fahd1 Fumarylacetoacetate hydrolase domain-containing 1, Danio rerio

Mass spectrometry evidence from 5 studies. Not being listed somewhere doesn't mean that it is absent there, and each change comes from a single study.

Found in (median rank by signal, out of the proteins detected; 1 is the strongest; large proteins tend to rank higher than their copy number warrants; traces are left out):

liver — rank 600 of 5200 (1 study)
ventricle — rank 1300 of 5000 (1 study)
atrium — rank 2500 of 5300 (1 study)
larval trunk — rank 3000 of 5700 (1 study)
PAC2 cells — rank 3600 of 6400 (1 study)
larva — rank 3900 of 6000 (1 study)